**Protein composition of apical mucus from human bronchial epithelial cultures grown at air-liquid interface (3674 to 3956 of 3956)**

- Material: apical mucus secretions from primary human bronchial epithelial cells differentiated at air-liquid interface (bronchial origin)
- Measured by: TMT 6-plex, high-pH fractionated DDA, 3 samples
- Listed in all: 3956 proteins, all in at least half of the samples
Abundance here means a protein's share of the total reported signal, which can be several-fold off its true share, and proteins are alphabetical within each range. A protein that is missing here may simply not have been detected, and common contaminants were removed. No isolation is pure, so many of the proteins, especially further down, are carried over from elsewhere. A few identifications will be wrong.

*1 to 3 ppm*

| symbol | name | usual location |
| --- | --- | --- |
| AAMP | Angio-associated migratory cell protein | cell membrane and cytoplasm |
| ABCB7 | Iron-sulfur clusters transporter ABCB7, mitochondrial | mitochondrion |
| AFAP1 | Actin filament-associated protein 1 | cytoplasm and cytoskeleton |
| AGAP3 | Arf-GAP with GTPase, ANK repeat and PH domain-containing protein 3 | cytoplasm |
| ALG2 | Alpha-1,3/1,6-mannosyltransferase ALG2 | endoplasmic reticulum |
| ALS2CL | ALS2 C-terminal-like protein | cytoplasm |
| ARFGAP1 | ADP-ribosylation factor GTPase-activating protein 1 | cytoplasm and Golgi |
| ARFGEF3 | Brefeldin A-inhibited guanine nucleotide-exchange protein 3 | cytoplasm and cytoplasmic vesicle |
| ARHGAP44 | Rho GTPase-activating protein 44 | cell projection and dendritic spine |
| ARHGEF2 | Rho guanine nucleotide exchange factor 2 | cytoplasm and cytoskeleton |
| ASCC1 | Activating signal cointegrator 1 complex subunit 1 | nucleus |
| ATP11A | Phospholipid-transporting ATPase IH | cell membrane and early endosome |
| ATXN2 | Ataxin-2 | cytoplasm |
| BAG1 | BAG family molecular chaperone regulator 1 | nucleus and cytoplasm |
| BAK1 | Bcl-2 homologous antagonist/killer | mitochondrion |
| BBS1 | BBSome complex member BBS1 | cell projection and cilium membrane |
| CA9 | Carbonic anhydrase 9 | nucleus and nucleolus |
| CBX5 | Chromobox protein homolog 5 | nucleus and chromosome |
| CCDC69 | Coiled-coil domain-containing protein 69 | cytoplasm and cytoskeleton |
| CCDC9 | Coiled-coil domain-containing protein 9 |  |
| CDC73 | Parafibromin | nucleus |
| CDH13 | Cadherin-13 | cell membrane and cytoplasm |
| CFAP298 | Cilia- and flagella-associated protein 298 | cytoplasm and cytoskeleton |
| CHST11 | Carbohydrate sulfotransferase 11 | Golgi |
| CHST3 | Carbohydrate sulfotransferase 3 | Golgi |
| CIAO2B | Cytosolic iron-sulfur assembly component 2B | nucleus and cytoplasm |
| COQ9 | Ubiquinone biosynthesis protein COQ9, mitochondrial | mitochondrion |
| CROT | Peroxisomal carnitine O-octanoyltransferase | peroxisome |
| CTDP1 | RNA polymerase II subunit A C-terminal domain phosphatase | nucleus and cytoplasm |
| CYB5R4 | Cytochrome b5 reductase 4 | endoplasmic reticulum |
| CYP2S1 | Cytochrome P450 2S1 | endoplasmic reticulum and microsome membrane |
| DHRS11 | Dehydrogenase/reductase SDR family member 11 | secreted |
| DPP8 | Dipeptidyl peptidase 8 | cytoplasm |
| DTX2 | Probable E3 ubiquitin-protein ligase DTX2 | cytoplasm and nucleus |
| DTX4 | E3 ubiquitin-protein ligase DTX4 | cytoplasm |
| DVL2 | Segment polarity protein dishevelled homolog DVL-2 | cell membrane and cytoplasm |
| EFNB2 | Ephrin-B2 | cell membrane and cell junction |
| EHBP1L1 | EH domain-binding protein 1-like protein 1 | endosome |
| EIF4E2 | Eukaryotic translation initiation factor 4E type 2 | cytoplasm and p-body |
| EIPR1 | EARP and GARP complex-interacting protein 1 | Golgi |
| EML3 | Echinoderm microtubule-associated protein-like 3 | cytoplasm and cytoskeleton |
| EXOSC9 | Exosome complex component RRP45 | cytoplasm and nucleus |
| FAF1 | FAS-associated factor 1 | nucleus |
| FAM98C | Protein FAM98C |  |
| FCHSD1 | F-BAR and double SH3 domains protein 1 | cytoplasm and perikaryon |
| FIBP | Acidic fibroblast growth factor intracellular-binding protein | nucleus and endomembrane system |
| FKBP8 | Peptidyl-prolyl cis-trans isomerase FKBP8 | mitochondrion |
| FKRP | Ribitol 5-phosphate transferase FKRP | Golgi and secreted |
| FRYL | Protein furry homolog-like |  |
| FTSJ3 | pre-rRNA 2'-O-ribose RNA methyltransferase FTSJ3 | nucleus and nucleolus |
| FYB2 | FYN-binding protein 2 | membrane raft |
| GAL3ST2 | Galactose-3-O-sulfotransferase 2 | Golgi |
| GALT | Galactose-1-phosphate uridylyltransferase |  |
| GAN | Gigaxonin | cytoplasm and cytoskeleton |
| GCDH | Glutaryl-CoA dehydrogenase, mitochondrial | mitochondrion |
| GFM2 | Ribosome-releasing factor 2, mitochondrial | mitochondrion |
| GGA3 | ADP-ribosylation factor-binding protein GGA3 | Golgi and endosome membrane |
| GLRX5 | Glutaredoxin-related protein 5, mitochondrial | mitochondrion |
| GNL3 | Guanine nucleotide-binding protein-like 3 | nucleus and nucleolus |
| GNPAT | Dihydroxyacetone phosphate acyltransferase | peroxisome |
| GRK6 | G protein-coupled receptor kinase 6 | membrane |
| HDDC3 | Guanosine-3',5'-bis(diphosphate) 3'-pyrophosphohydrolase MESH1 |  |
| HNRNPLL | Heterogeneous nuclear ribonucleoprotein L-like |  |
| HYI | Putative hydroxypyruvate isomerase |  |
| IFI35 | Interferon-induced 35 kDa protein | cytoplasm and nucleus |
| IFT80 | Intraflagellar transport protein 80 homolog | cytoplasm and cytoskeleton |
| IGBP1 | Immunoglobulin-binding protein 1 | cytoplasm |
| IGF1R | Insulin-like growth factor 1 receptor | cell membrane |
| INSR | Insulin receptor | cell membrane and late endosome |
| IRAK4 | Interleukin-1 receptor-associated kinase 4 | cytoplasm |
| ISCU | Iron-sulfur cluster assembly enzyme ISCU | mitochondrion and cytoplasm |
| JAK1 | Tyrosine-protein kinase JAK1 | endomembrane system |
| KIAA0930 | Uncharacterized protein KIAA0930 |  |
| KLHDC7A | Kelch domain-containing protein 7A | membrane |
| LIPG | Endothelial lipase | secreted |
| LMCD1 | LIM and cysteine-rich domains protein 1 | cytoplasm and nucleus |
| LRRC8A | Volume-regulated anion channel subunit LRRC8A | cell membrane and lysosome |
| LSM14A | Protein LSM14 homolog A | cytoplasm and p-body |
| MAGED1 | Melanoma-associated antigen D1 | cytoplasm and cell membrane |
| MAP1B | Microtubule-associated protein 1B | cytoplasm and cytoskeleton |
| MAP4K5 | Mitogen-activated protein kinase kinase kinase kinase 5 | cytoplasm |
| MBNL2 | Muscleblind-like protein 2 | nucleus and cytoplasm |
| MECR | Enoyl-[acyl-carrier-protein] reductase, mitochondrial | mitochondrion and cytoplasm |
| MFN2 | Mitofusin-2 | mitochondrion |
| MON1B | Vacuolar fusion protein MON1 homolog B |  |
| MRE11 | Double-strand break repair protein MRE11 | nucleus and chromosome |
| MRPL47 | Large ribosomal subunit protein uL29m | mitochondrion |
| MYD88 | Myeloid differentiation primary response protein MyD88 | cytoplasm and nucleus |
| MYEF2 | Myelin expression factor 2 | nucleus |
| NCKIPSD | NCK-interacting protein with SH3 domain | nucleus |
| NDUFB11 | NADH dehydrogenase [ubiquinone] 1 beta subcomplex subunit 11, mitochondrial | mitochondrion |
| NEK9 | Serine/threonine-protein kinase Nek9 | cytoplasm and nucleus |
| NFASC | Neurofascin | cell membrane and cell junction |
| NRBP1 | Nuclear receptor-binding protein | cytoplasm and cell cortex |
| NTAN1 | Protein N-terminal asparagine amidohydrolase | cytoplasm |
| NUBP2 | Cytosolic Fe-S cluster assembly factor NUBP2 | nucleus and cytoplasm |
| NUFIP2 | FMR1-interacting protein NUFIP2 | nucleus and cytoplasm |
| NUP153 | Nuclear pore complex protein Nup153 | nucleus and nuclear pore complex |
| OGFOD3 | 2-oxoglutarate and iron-dependent oxygenase domain-containing protein 3 | membrane |
| OSBPL2 | Oxysterol-binding protein-related protein 2 | cytoplasm and cytosol |
| PAFAH2 | Platelet-activating factor acetylhydrolase 2, cytoplasmic | cytoplasm and membrane |
| PAMR1 | Inactive serine protease PAMR1 | secreted |
| PCBD2 | Pterin-4-alpha-carbinolamine dehydratase 2 |  |
| PCCB | Propionyl-CoA carboxylase beta chain, mitochondrial | mitochondrion |
| PCM1 | Pericentriolar material 1 protein | cytoplasm and cytoskeleton |
| PCSK6 | Proprotein convertase subtilisin/kexin type 6 | secreted and endoplasmic reticulum |
| PDCL3 | Phosducin-like protein 3 | cytoplasm and perinuclear region |
| PGAP6 | Post-GPI attachment to proteins factor 6 | cell membrane and lysosome |
| PHKB | Phosphorylase b kinase regulatory subunit beta | cell membrane |
| PHLPP1 | PH domain leucine-rich repeat-containing protein phosphatase 1 | cytoplasm and membrane |
| PHYKPL | 5-phosphohydroxy-L-lysine phospho-lyase | mitochondrion |
| PICK1 | PRKCA-binding protein | cytoplasm and perinuclear region |
| PIK3R1 | Phosphatidylinositol 3-kinase regulatory subunit alpha |  |
| PLEKHA6 | Pleckstrin homology domain-containing family A member 6 |  |
| PLEKHF1 | Pleckstrin homology domain-containing family F member 1 | nucleus and cytoplasm |
| PNLIPRP3 | Pancreatic lipase-related protein 3 | secreted |
| PPIL4 | Peptidyl-prolyl cis-trans isomerase-like 4 | nucleus |
| PPP1R21 | Protein phosphatase 1 regulatory subunit 21 | early endosome |
| PPP4R3A | Serine/threonine-protein phosphatase 4 regulatory subunit 3A | cytoplasm and cytoskeleton |
| PREB | Guanine nucleotide-exchange factor SEC12 | endoplasmic reticulum and nucleus |
| PRP4K | Serine/threonine-protein kinase PRP4 homolog | nucleus and chromosome |
| PRPF31 | U4/U6 small nuclear ribonucleoprotein Prp31 | nucleus and cajal body |
| PRSS27 | Serine protease 27 | secreted |
| PRXL2B | Prostamide/prostaglandin F synthase | cytoplasm and cytosol |
| PSMG1 | Proteasome assembly chaperone 1 | cytoplasm and endoplasmic reticulum |
| PSPH | Phosphoserine phosphatase | cytoplasm and cytosol |
| PYM1 | Partner of Y14 and mago | cytoplasm and nucleus |
| RAB36 | Ras-related protein Rab-36 | Golgi |
| RABEP1 | Rab GTPase-binding effector protein 1 | cytoplasm and early endosome |
| RBCK1 | RanBP-type and C3HC4-type zinc finger-containing protein 1 |  |
| RBM26 | RNA-binding protein 26 |  |
| RBPMS | RNA-binding protein with multiple splicing | nucleus and cytoplasm |
| RETREG3 | Reticulophagy regulator 3 | endoplasmic reticulum |
| RGS17 | Regulator of G-protein signaling 17 | membrane and synapse |
| RNF13 | E3 ubiquitin-protein ligase RNF13 | endoplasmic reticulum and late endosome membrane |
| RNF223 | RING finger protein 223 | membrane |
| RPF2 | Ribosome production factor 2 homolog | nucleus and nucleolus |
| RSPH1 | Radial spoke head 1 homolog | cytoplasm and chromosome |
| RSPH14 | Radial spoke head 14 homolog | cytoplasm and cytoskeleton |
| SART1 | U4/U6.U5 tri-snRNP-associated protein 1 | nucleus |
| SDK1 | Protein sidekick-1 | cell membrane and synapse |
| SEMA4D | Semaphorin-4D | cell membrane |
| SGTA | Small glutamine-rich tetratricopeptide repeat-containing protein alpha | cytoplasm and nucleus |
| SH2D3A | SH2 domain-containing protein 3A |  |
| SH3BP2 | SH3 domain-binding protein 2 |  |
| SLC12A7 | Solute carrier family 12 member 7 | cell membrane |
| SLC16A7 | Monocarboxylate transporter 2 | cell membrane and basolateral cell membrane |
| SLC38A1 | Sodium-coupled neutral amino acid symporter 1 | cell membrane |
| SMAP1 | Stromal membrane-associated protein 1 | cell membrane |
| SMARCC1 | SWI/SNF complex subunit SMARCC1 | nucleus and cytoplasm |
| SNED1 | Sushi, nidogen and EGF-like domain-containing protein 1 | secreted and extracellular space |
| SNW1 | SNW domain-containing protein 1 | nucleus |
| SRP19 | Signal recognition particle 19 kDa protein | cytoplasm and nucleus |
| SRSF11 | Serine/arginine-rich splicing factor 11 | nucleus |
| STIM1 | Stromal interaction molecule 1 | cell membrane and endoplasmic reticulum |
| STRA6 | Receptor for retinol uptake STRA6 | cell membrane |
| SUMF1 | Formylglycine-generating enzyme | endoplasmic reticulum |
| SUN2 | SUN domain-containing protein 2 | nucleus and endosome membrane |
| SYNRG | Synergin gamma | cytoplasm and Golgi |
| TBC1D22A | TBC1 domain family member 22A |  |
| TBCC | Tubulin-specific chaperone C | cytoplasm |
| TGFBRAP1 | Transforming growth factor-beta receptor-associated protein 1 | cytoplasm and early endosome |
| THEM6 | Protein THEM6 | secreted |
| THUMPD3 | tRNA (guanine(6)-N(2))-methyltransferase THUMP3 | cytoplasm |
| TIMM50 | Mitochondrial import inner membrane translocase subunit TIM50 | mitochondrion and nucleus |
| TM9SF2 | Transmembrane 9 superfamily member 2 | endosome membrane and Golgi |
| TMF1 | TATA element modulatory factor | cytoplasm and nucleus |
| TP53RK | EKC/KEOPS complex subunit TP53RK | cytoplasm and nucleus |
| TPD52L1 | Tumor protein D53 |  |
| TPRN | Taperin | cell projection and stereocilium |
| TRADD | Tumor necrosis factor receptor type 1-associated DEATH domain protein | nucleus and cytoplasm |
| TRAFD1 | TRAF-type zinc finger domain-containing protein 1 |  |
| TRAPPC8 | Trafficking protein particle complex subunit 8 | Golgi |
| TRMT1 | tRNA (guanine(26)-N(2))-dimethyltransferase | mitochondrion and nucleus |
| TRPM4 | Transient receptor potential cation channel subfamily M member 4 | cell membrane and endoplasmic reticulum |
| TVP23B | Golgi apparatus membrane protein TVP23 homolog B | membrane |
| TXNDC12 | Thioredoxin domain-containing protein 12 | endoplasmic reticulum |
| UBE4B | Ubiquitin conjugation factor E4 B | cytoplasm and nucleus |
| UBP1 | Upstream-binding protein 1 | nucleus |
| UBXN4 | UBX domain-containing protein 4 | endoplasmic reticulum and nucleus |
| UNC119B | Protein unc-119 homolog B | cell projection and cilium |
| UQCRB | Cytochrome b-c1 complex subunit 7 | mitochondrion |
| USP25 | Ubiquitin carboxyl-terminal hydrolase 25 | cytoplasm and nucleus |
| WDR26 | WD repeat-containing protein 26 | cytoplasm and nucleus |
| XRCC4 | DNA repair protein XRCC4 | nucleus and chromosome |
| XRN1 | 5'-3' exoribonuclease 1 | cytoplasm |
| ZFAND2B | AN1-type zinc finger protein 2B | endoplasmic reticulum |
| ZFAND6 | AN1-type zinc finger protein 6 | cytoplasm |

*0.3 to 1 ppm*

| symbol | name | usual location |
| --- | --- | --- |
| ADAM19 | Disintegrin and metalloproteinase domain-containing protein 19 | membrane |
| AGTRAP | Type-1 angiotensin II receptor-associated protein | endoplasmic reticulum and Golgi |
| ANKLE2 | Ankyrin repeat and LEM domain-containing protein 2 | endoplasmic reticulum |
| ARHGAP10 | Rho GTPase-activating protein 10 | cytoplasm and perinuclear region |
| ARIH2 | E3 ubiquitin-protein ligase ARIH2 | nucleus and cytoplasm |
| ATF1 | Cyclic AMP-dependent transcription factor ATF-1 | nucleus |
| BIRC6 | Dual E2 ubiquitin-conjugating enzyme/E3 ubiquitin-protein ligase BIRC6 | Golgi and endosome |
| BRCC3 | Lys-63-specific deubiquitinase BRCC36 | nucleus and cytoplasm |
| C1orf198 | Uncharacterized protein C1orf198 | cytoplasm |
| C2CD5 | C2 domain-containing protein 5 | cytoplasmic vesicle membrane and cytoplasm |
| CCDC9B | Coiled-coil domain-containing protein 9B |  |
| CHCHD6 | MICOS complex subunit MIC25 | mitochondrion |
| COMMD4 | COMM domain-containing protein 4 | cytoplasm and nucleus |
| CSRP2 | Cysteine and glycine-rich protein 2 | nucleus |
| DCAF7 | DDB1- and CUL4-associated factor 7 | cytoplasm and nucleus |
| DNAJC9 | DnaJ homolog subfamily C member 9 | nucleus and cytoplasm |
| EEIG1 | Early estrogen-induced gene 1 protein | nucleus and cytoplasm |
| EHBP1 | EH domain-binding protein 1 | cytoplasm and membrane |
| EMC8 | ER membrane protein complex subunit 8 | endoplasmic reticulum |
| EXOSC4 | Exosome complex component RRP41 | cytoplasm and nucleus |
| EXOSC7 | Exosome complex component RRP42 | nucleus and nucleolus |
| FAM83F | Protein FAM83F | cell membrane |
| FAT4 | Protocadherin Fat 4 | membrane |
| FBN1 | Fibrillin-1 | secreted and extracellular space |
| FEN1 | Flap endonuclease 1 | nucleus and nucleolus |
| FOXK1 | Forkhead box protein K1 | nucleus and cytoplasm |
| GABPB1 | GA-binding protein subunit beta-1 | nucleus |
| HDAC11 | Histone deacetylase 11 | nucleus |
| HDHD5 | Haloacid dehalogenase-like hydrolase domain-containing 5 |  |
| HID1 | Protein HID1 | cytoplasm and Golgi |
| HS3ST3B1 | Heparan sulfate glucosamine 3-O-sulfotransferase 3B1 | Golgi |
| IL36G | Interleukin-36 gamma | cytoplasm and secreted |
| ILKAP | Integrin-linked kinase-associated serine/threonine phosphatase 2C | cytoplasm |
| KIF3A | Kinesin-like protein |  |
| KLC3 | Kinesin light chain 3 | cytoplasm and cytoskeleton |
| KLHL22 | Kelch-like protein 22 | cytoplasm and cytosol |
| KMT2B | Histone-lysine N-methyltransferase 2B | nucleus |
| LAGE3 | EKC/KEOPS complex subunit LAGE3 | cytoplasm and nucleus |
| LAYN | Layilin | membrane |
| LIFR | Leukemia inhibitory factor receptor | cell membrane and secreted |
| MAPK7 | Mitogen-activated protein kinase 7 | cytoplasm and nucleus |
| MCAM | Cell surface glycoprotein MUC18 | membrane |
| MLPH | Melanophilin | cytoplasm |
| MRPL39 | Large ribosomal subunit protein mL39 | mitochondrion |
| MRPL46 | Large ribosomal subunit protein mL46 | mitochondrion |
| MRPS12 | Small ribosomal subunit protein uS12m | mitochondrion |
| MTUS1 | Microtubule-associated tumor suppressor 1 | mitochondrion and Golgi |
| NCBP2 | Nuclear cap-binding protein subunit 2 | nucleus and cytoplasm |
| NCEH1 | Neutral cholesterol ester hydrolase 1 | cell membrane and microsome |
| NUDT16 | U8 snoRNA-decapping enzyme | nucleus and nucleoplasm |
| PDXP | Chronophin | cytoplasm and cytosol |
| PIK3C2A | Phosphatidylinositol 4-phosphate 3-kinase C2 domain-containing subunit alpha | cell membrane and cytoplasmic vesicle |
| PLEKHA5 | Pleckstrin homology domain-containing family A member 5 | cytoplasm |
| POGLUT3 | Protein O-glucosyltransferase 3 | endoplasmic reticulum |
| PPIG | Peptidyl-prolyl cis-trans isomerase G | nucleus |
| PRUNE1 | Exopolyphosphatase PRUNE1 | cytoplasm and nucleus |
| PTPN3 | Tyrosine-protein phosphatase non-receptor type 3 | cell membrane and cytoplasm |
| RAB17 | Ras-related protein Rab-17 | recycling endosome membrane and melanosome |
| REPS1 | RalBP1-associated Eps domain-containing protein 1 | membrane and clathrin-coated pit |
| RNMT | mRNA cap guanine-N(7) methyltransferase | nucleus |
| RPAP3 | RNA polymerase II-associated protein 3 |  |
| S100A12 | Protein S100-A12 | secreted and cytoplasm |
| SCD5 | Stearoyl-CoA desaturase 5 | endoplasmic reticulum |
| SDK2 | Protein sidekick-2 | cell membrane and synapse |
| SEPHS2 | Selenide, water dikinase 2 |  |
| SH3TC2 | SH3 domain and tetratricopeptide repeat-containing protein 2 |  |
| SHROOM2 | Protein Shroom2 | apical cell membrane and cell junction |
| SLC22A5 | Organic cation/carnitine transporter 2 | cell membrane and apical cell membrane |
| SMYD5 | Protein-lysine N-trimethyltransferase SMYD5 | cytoplasm |
| SNRPA1 | U2 small nuclear ribonucleoprotein A' | nucleus |
| SOS2 | Son of sevenless homolog 2 |  |
| SREK1 | Splicing regulatory glutamine/lysine-rich protein 1 | nucleus |
| STRN | Striatin | cytoplasm and membrane |
| SYNJ2BP | Synaptojanin-2-binding protein | mitochondrion |
| TARS2 | Threonine--tRNA ligase, mitochondrial | mitochondrion |
| TBL2 | Transducin beta-like protein 2 |  |
| TMEM126A | Transmembrane protein 126A | mitochondrion |
| TNS3 | Tensin-3 | cell junction and focal adhesion |
| TPST1 | Protein-tyrosine sulfotransferase 1 | Golgi |
| TRIM22 | E3 ubiquitin-protein ligase TRIM22 | cytoplasm and nucleus |
| TRMT112 | Multifunctional methyltransferase subunit TRM112-like protein | nucleus and nucleoplasm |
| USP10 | Ubiquitin carboxyl-terminal hydrolase 10 | cytoplasm and nucleus |
| VAMP3 | Vesicle-associated membrane protein 3 | early endosome membrane and recycling endosome membrane |
| WFS1 | Wolframin | endoplasmic reticulum and cytoplasmic vesicle |
| YPEL5 | Protein yippee-like 5 | nucleus and cytoplasm |
| ZFR | Zinc finger RNA-binding protein | nucleus and cytoplasm |
| ZFYVE1 | Zinc finger FYVE domain-containing protein 1 | Golgi and endoplasmic reticulum |

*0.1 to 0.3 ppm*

| gene | protein name | usual location |
| --- | --- | --- |
| ANKHD1 | Ankyrin repeat and KH domain-containing protein 1 | cytoplasm |
| CD99 | CD99 antigen | membrane |
| CDS2 | Phosphatidate cytidylyltransferase 2 | endoplasmic reticulum |
| ELP2 | Elongator complex protein 2 | cytoplasm and nucleus |
| EPN2 | Epsin-2 | cytoplasm and cytoplasmic vesicle |
| HSH2D | Hematopoietic SH2 domain-containing protein | cytoplasm and nucleus |
| IMPACT | Protein IMPACT | cytoplasm |

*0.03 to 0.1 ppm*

| symbol | protein | usual location |
| --- | --- | --- |
| MDK | Midkine | secreted |